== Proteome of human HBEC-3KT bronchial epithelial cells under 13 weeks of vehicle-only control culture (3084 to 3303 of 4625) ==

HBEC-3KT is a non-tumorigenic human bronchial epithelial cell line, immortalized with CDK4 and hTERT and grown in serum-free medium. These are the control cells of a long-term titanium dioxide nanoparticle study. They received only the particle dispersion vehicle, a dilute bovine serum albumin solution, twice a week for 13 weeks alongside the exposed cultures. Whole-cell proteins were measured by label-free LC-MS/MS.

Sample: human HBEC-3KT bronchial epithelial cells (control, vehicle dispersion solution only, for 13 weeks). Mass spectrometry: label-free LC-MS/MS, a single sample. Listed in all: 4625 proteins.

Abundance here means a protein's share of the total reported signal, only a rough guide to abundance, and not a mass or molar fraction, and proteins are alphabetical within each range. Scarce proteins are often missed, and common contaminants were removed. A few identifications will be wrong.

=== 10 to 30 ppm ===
* Adenosine deaminase (ADA) [P00813]
* A-kinase anchor protein 8 (AKAP8) [O43823]
* Dolichyl-phosphate beta-glucosyltransferase (ALG5) [Q9Y673]
* Armadillo repeat-containing protein 1 (ARMC1) [Q9NVT9]
* Armadillo repeat-containing protein 6 (ARMC6) [Q6NXE6]
* BET1-like protein (BET1L) [Q9NYM9]
* Caspase-6 (CASP6) [P55212]
* Cell division cycle protein 16 homolog (CDC16) [Q13042]
* Ceramide transfer protein (CERT1) [Q9Y5P4]
* CLIP-associating protein 2 (CLASP2) [O75122]
* COMM domain-containing protein 8 (COMMD8) [Q9NX08]
* Beta/gamma crystallin domain-containing protein 2 (CRYBG2) [Q8N1P7]
* DCN1-like protein 1 (DCUN1D1) [Q96GG9]
* Dynein axonemal heavy chain 5 (DNAH5) [Q8TE73]
* Transcriptional repressor p66-alpha (GATAD2A) [Q86YP4]
* Glucosamine-6-phosphate deaminase 2 (GNPDA2) [Q8TDQ7]
* G-patch domain and KOW motifs-containing protein (GPKOW) [Q92917]
* HLA class I histocompatibility antigen, B alpha chain (HLA-B) [P01889]
* Homer protein homolog 3 (HOMER3) [Q9NSC5]
* U3 small nucleolar ribonucleoprotein protein IMP3 (IMP3) [Q9NV31]
* Methylcrotonoyl-CoA carboxylase subunit alpha, mitochondrial (MCCC1) [Q96RQ3]
* Alternative protein MKKS (MKKS) [Q9HB66]
* Large ribosomal subunit protein mL53 (MRPL53) [Q96EL3]
* Large ribosomal subunit protein mL66 (MRPS18A) [Q9NVS2]
* Translation initiation factor IF-2, mitochondrial (MTIF2) [P46199]
* N-alpha-acetyltransferase 25, NatB auxiliary subunit (NAA25) [Q14CX7]
* Nuclear factor NF-kappa-B p100 subunit (NFKB2) [Q00653]
* Protein PAXX (PAXX) [Q9BUH6]
* Propionyl-CoA carboxylase beta chain, mitochondrial (PCCB) [P05166]
* Serine/threonine-protein kinase PDIK1L (PDIK1L) [Q8N165]
* Astrocytic phosphoprotein PEA-15 (PEA15) [Q15121]
* GPI-anchor transamidase component PIGT (PIGT) [Q969N2]
* DNA polymerase epsilon subunit 3 (POLE3) [Q9NRF9]
* E3 ubiquitin-protein ligase PPP1R11 (PPP1R11) [O60927]
* Ras-related protein Rab-8A (RAB8A) [P61006]
* Probable RNA-binding protein 19 (RBM19) [Q9Y4C8]
* Syntenin-2 (SDCBP2) [Q9H190]
* Spectrin beta chain, non-erythrocytic 2 (SPTBN2) [O15020]
* Tubulin-specific chaperone C (TBCC) [Q15814]
* Thioredoxin-related transmembrane protein 4 (TMX4) [Q9H1E5]
* TOM1-like protein 2 (TOM1L2) [Q6ZVM7]
* Thiopurine S-methyltransferase (TPMT) [P51580]
* Ubiquitin-conjugating enzyme E2 G1 (UBE2G1) [P62253]
* Ubiquitin domain-containing protein UBFD1 (UBFD1) [O14562]
* Putative WAS protein family homolog 3 (WASH3P/WASH2P) [C4AMC7]

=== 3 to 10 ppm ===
* BRISC complex subunit Abraxas 2 (ABRAXAS2) [Q15018]
* Activator of basal transcription 1 (ABT1) [Q9ULW3]
* Long-chain-fatty-acid--CoA ligase 1 (ACSL1) [P33121]
* Disintegrin and metalloproteinase domain-containing protein 15 (ADAM15) [Q13444]
* Adenylate kinase isoenzyme 6 (AK6) [Q9Y3D8]
* A-kinase anchor protein 1, mitochondrial (AKAP1) [Q92667]
* 5-aminolevulinate synthase, non-specific, mitochondrial (ALAS1) [P13196]
* Alpha-1,2-mannosyltransferase ALG9 (ALG9) [Q9H6U8]
* Annexin A13 (ANXA13) [P27216]
* DNA dC->dU-editing enzyme APOBEC-3C (APOBEC3C) [Q9NRW3]
* Rho GTPase-activating protein 17 (ARHGAP17) [Q68EM7]
* Rho GTPase-activating protein 35 (ARHGAP35) [Q9NRY4]
* cAMP-regulated phosphoprotein 19 (ARPP19) [P56211]
* ATPase family AAA domain-containing protein 3B (ATAD3B) [Q5T9A4]
* Cysteine protease ATG4B (ATG4B) [Q9Y4P1]
* Autophagy-related protein 9A (ATG9A) [Q7Z3C6]
* V-type proton ATPase subunit F (ATP6V1F) [Q16864]
* Lipid droplet-regulating VLDL assembly factor AUP1 (AUP1) [Q9Y679]
* BRISC and BRCA1-A complex member 2 (BABAM2) [Q9NXR7]
* Bromodomain adjacent to zinc finger domain protein 2A (BAZ2A) [Q9UIF9]
* Mitochondrial chaperone BCS1 (BCS1L) [Q9Y276]
* Dehydrogenase/reductase SDR family member 6 (BDH2) [Q9BUT1]
* BET1 homolog (BET1) [O15155]
* Biorientation of chromosomes in cell division protein 1-like 1 (BOD1L1) [Q8NFC6]
* Bromodomain-containing protein 3 (BRD3) [Q15059]
* Splicing factor C9orf78 (C9orf78) [Q9NZ63]
* F-actin-uncapping protein LRRC16A (CARMIL1) [Q5VZK9]
* Caspase-4 (CASP4) [P49662]
* Cyclin-dependent kinase 9 (CDK9) [P50750]
* Major centromere autoantigen B (CENPB) [P07199]
* Centrosomal protein of 170 kDa (CEP170) [Q5SW79]
* Cilia- and flagella-associated protein 20 (CFAP20) [Q9Y6A4]
* Cilia- and flagella-associated protein 298 (CFAP298) [P57076]
* MICOS complex subunit MIC25 (CHCHD6) [Q9BRQ6]
* CCR4-NOT transcription complex subunit 2 (CNOT2) [Q9NZN8]
* CCR4-NOT transcription complex subunit 3 (CNOT3) [O75175]
* Coilin (COIL) [P38432]
* Ubiquinone biosynthesis protein COQ9, mitochondrial (COQ9) [O75208]
* Cleavage and polyadenylation specificity factor subunit 4 (CPSF4) [O95639]
* Pre-mRNA-splicing factor CWC22 homolog (CWC22) [Q9HCG8]
* Differentially expressed in FDCP 6 homolog (DEF6) [Q9H4E7]
* Pre-mRNA-splicing factor ATP-dependent RNA helicase PRP16 (DHX38) [Q92620]
* Disks large-associated protein 4 (DLGAP4) [Q9Y2H0]
* Zinc finger protein ubi-d4 (DPF2) [Q92785]
* Segment polarity protein dishevelled homolog DVL-1 (DVL1/DVL1P1) [O14640]
* Segment polarity protein dishevelled homolog DVL-2 (DVL2) [O14641]
* Egl nine homolog 1 (EGLN1) [Q9GZT9]
* Etoposide-induced protein 2.4 homolog (EI24) [O14681]
* Engulfment and cell motility protein 3 (ELMO3) [Q96BJ8]
* ER membrane protein complex subunit 4 (EMC4) [Q5J8M3]
* Endoplasmic reticulum membrane protein complex subunit 7 (EMC7) [Q9NPA0]
* Epsin-2 (EPN2) [O95208]
* Epsin-3 (EPN3) [Q9H201]
* Exocyst complex component 8 (EXOC8) [Q8IYI6]
* Protein FAM50A (FAM50A) [Q14320]
* F-box only protein 7 (FBXO7) [Q9Y3I1]
* Fermitin family homolog 2 (FERMT2) [Q96AC1]
* FH1/FH2 domain-containing protein 1 (FHOD1) [Q9Y613]
* Mitochondrial fission 1 protein (FIS1) [Q9Y3D6]
* Fibronectin type III domain-containing protein 3B (FNDC3B) [Q53EP0]
* Protein farnesyltransferase subunit beta (FNTB) [P49356]
* Guanylate-binding protein 1 (GBP1) [P32455]
* DNA replication complex GINS protein PSF2 (GINS2) [Q9Y248]
* Alpha-galactosidase A (GLA) [P06280]
* Golgin subfamily A member 5 (GOLGA5) [Q8TBA6]
* GPI-anchor transamidase component GPAA1 (GPAA1) [O43292]
* G patch domain-containing protein 4 (GPATCH4) [Q5T3I0]
* E3 ubiquitin-protein ligase HECTD3 (HECTD3) [Q5T447]
* Huntingtin-interacting protein 1 (HIP1) [O00291]
* (3R)-3-hydroxyacyl-CoA dehydrogenase (HSD17B8) [Q92506]
* Putative heat shock protein HSP 90-beta 4 (HSP90AB4P) [Q58FF6]
* Huntingtin (HTT) [P42858]
* Inositol monophosphatase 1 (IMPA1) [P29218]
* Interferon regulatory factor 3 (IRF3) [Q14653]
* Keratinocyte-associated transmembrane protein 2 (KCT2) [Q8NC54]
* Kinetochore-associated protein 1 (KNTC1) [P50748]
* Serine beta-lactamase-like protein LACTB, mitochondrial (LACTB) [P83111]
* Legumain (LGMN) [Q99538]
* Leucine-rich repeat-containing protein 1 (LRRC1) [Q9BTT6]
* Leucine-rich repeat-containing protein 57 (LRRC57) [Q8N9N7]
* E3 ubiquitin-protein ligase LRSAM1 (LRSAM1) [Q6UWE0]
* U6 snRNA-associated Sm-like protein LSm6 (LSM6) [P62312]
* Methyl-CpG-binding domain protein 3 (MBD3) [O95983]
* Acyl-coenzyme A thioesterase MBLAC2 (MBLAC2) [Q68D91]
* Malonyl-CoA-acyl carrier protein transacylase, mitochondrial (MCAT) [Q8IVS2]
* Colorectal mutant cancer protein (MCC) [P23508]
* Melanoma inhibitory activity protein 2 (MIA2) [Q96PC5]
* [F-actin]-monooxygenase MICAL2 (MICAL2) [O94851]
* DNA-3-methyladenine glycosylase (MPG) [P29372]
* MORF4 family-associated protein 1 (MRFAP1) [Q9Y605]
* Large ribosomal subunit protein uL10m (MRPL10) [Q7Z7H8]
* Large ribosomal subunit protein uL15m (MRPL15) [Q9P015]
* Large ribosomal subunit protein bL28m (MRPL28) [Q13084]
* Small ribosomal subunit protein uS15m (MRPS15) [P82914]
* Metastasis-associated protein MTA1 (MTA1) [Q13330]
* Nucleus accumbens-associated protein 1 (NACC1) [Q96RE7]
* Condensin-2 complex subunit D3 (NCAPD3) [P42695]
* Neurochondrin (NCDN) [Q9UBB6]
* NADH dehydrogenase [ubiquinone] 1 alpha subcomplex subunit 7 (NDUFA7) [O95182]
* NADH dehydrogenase [ubiquinone] 1 alpha subcomplex assembly factor 4 (NDUFAF4) [Q9P032]
* NADH dehydrogenase [ubiquinone] 1 beta subcomplex subunit 6 (NDUFB6) [O95139]
* Protein NEDD1 (NEDD1) [Q8NHV4]
* NF-kappa-B-repressing factor (NKRF) [O15226]
* U3 small nucleolar RNA-associated protein NOL7 (NOL7) [Q9UMY1]
* Nuclear receptor-binding factor 2 (NRBF2) [Q96F24]
* Oxysterol-binding protein-related protein 11 (OSBPL11) [Q9BXB4]
* Oxysterol-binding protein-related protein 9 (OSBPL9) [Q96SU4]
* Ubiquitin thioesterase otulin (OTULIN) [Q96BN8]
* Pantothenate kinase 2, mitochondrial (PANK2) [Q9BZ23]
* PHD finger protein 14 (PHF14) [O94880]
* GPI-anchor transamidase (PIGK) [Q92643]
* PITH domain-containing protein 1 (PITHD1) [Q9GZP4]
* RNA-binding protein PNO1 (PNO1) [Q9NRX1]
* Nuclear envelope pore membrane protein POM 121C (POM121C) [A8CG34]
* Protein phosphatase 1 regulatory subunit 3A (PPP1R3A) [Q16821]
* Serine/threonine-protein phosphatase 6 regulatory subunit 1 (PPP6R1) [Q9UPN7]
* Pre-mRNA-splicing factor 38B (PRPF38B) [Q5VTL8]
* Ras-related protein Rab-7L1 (RAB29) [O14966]
* Rab GTPase-binding effector protein 2 (RABEP2) [Q9H5N1]
* Ras-related protein Rap-2b (RAP2B) [P61225]
* Ras-associated and pleckstrin homology domains-containing protein 1 (RAPH1) [Q70E73]
* RNA-binding protein 15 (RBM15) [Q96T37]
* Receptor expression-enhancing protein 4 (REEP4) [Q9H6H4]
* Oligoribonuclease, mitochondrial (REXO2) [Q9Y3B8]
* Receptor-interacting serine/threonine-protein kinase 1 (RIPK1) [Q13546]
* Regulator of microtubule dynamics protein 1 (RMDN1) [Q96DB5]
* Ribosome production factor 1 (RPF1) [Q9H9Y2]
* Arginine/serine-rich coiled-coil protein 2 (RSRC2) [Q7L4I2]
* RWD domain-containing protein 1 (RWDD1) [Q9H446]
* Protein strawberry notch homolog 1 (SBNO1) [A3KN83]
* Secretory carrier-associated membrane protein 2 (SCAMP2) [O15127]
* Protein SDA1 homolog (SDAD1) [Q9NVU7]
* Succinate dehydrogenase cytochrome b560 subunit, mitochondrial (SDHC) [Q99643]
* Selenoprotein F (SELENOF) [O60613]
* Electrogenic aspartate/glutamate antiporter SLC25A12, mitochondrial (SLC25A12) [O75746]
* Long-chain fatty acid transport protein 4 (SLC27A4) [Q6P1M0]
* Choline transporter-like protein 1 (SLC44A1) [Q8WWI5]
* Mothers against decapentaplegic homolog 2 (SMAD2) [Q15796]
* Protein-lysine N-trimethyltransferase SMYD5 (SMYD5) [Q6GMV2]
* Sorting nexin-4 (SNX4) [O95219]
* Transcription factor Sp1 (SP1) [P08047]
* Nuclear autoantigen Sp-100 (SP100) [P23497]
* SPARC (SPARC) [P09486]
* Cytospin-A (SPECC1L) [Q69YQ0]
* Stromal interaction molecule 2 (STIM2) [Q9P246]
* TGF-beta-activated kinase 1 and MAP3K7-binding protein 2 (TAB2) [Q9NYJ8]
* Protein TANC1 (TANC1) [Q9C0D5]
* TBC1 domain family member 10B (TBC1D10B) [Q4KMP7]
* TBC1 domain family member 4 (TBC1D4) [O60343]
* Telomere length regulation protein TEL2 homolog (TELO2) [Q9Y4R8]
* Telomeric repeat-binding factor 2-interacting protein 1 (TERF2IP) [Q9NYB0]
* Mitochondrial import inner membrane translocase subunit Tim23 (TIMM23/TIMM23B) [O14925]
* Transducin-like enhancer protein 3 (TLE3) [Q04726]
* Transmembrane emp24 domain-containing protein 4 (TMED4) [Q7Z7H5]
* E3 ubiquitin-protein ligase TRIM47 (TRIM47) [Q96LD4]
* TRIO and F-actin-binding protein (TRIOBP) [Q9H2D6]
* tRNA (guanine(37)-N(1))-methyltransferase (TRMT5) [Q32P41]
* tRNA (adenine(58)-N(1))-methyltransferase catalytic subunit TRMT61A (TRMT61A) [Q96FX7]
* TSC22 domain family protein 1 (TSC22D1) [Q15714]
* Tetratricopeptide repeat protein 27 (TTC27) [Q6P3X3]
* Gamma-tubulin complex component 3 (TUBGCP3) [Q96CW5]
* Thioredoxin-like protein 4A (TXNL4A) [P83876]
* Ubiquitin-protein ligase E3C (UBE3C) [Q15386]
* UBX domain-containing protein 6 (UBXN6) [Q9BZV1]
* Regulator of nonsense transcripts 2 (UPF2) [Q9HAU5]
* Vacuole membrane protein 1 (VMP1) [Q96GC9]
* Vacuolar protein sorting-associated protein 11 homolog (VPS11) [B7Z879]
* Vacuolar protein sorting-associated protein 37A (VPS37A) [Q8NEZ2]
* WASH complex subunit 3 (WASHC3) [Q9Y3C0]
* WD repeat-containing protein 91 (WDR91) [A4D1P6]
* ATPase WRNIP1 (WRNIP1) [Q96S55]
* Zinc finger CCCH domain-containing protein 11A (ZC3H11A) [O75152]
* AN1-type zinc finger protein 1 (ZFAND1) [Q8TCF1]
* mRNA decay activator protein ZFP36L2 (ZFP36L2) [P47974]
* Zinc finger protein-like 1 (ZFPL1) [O95159]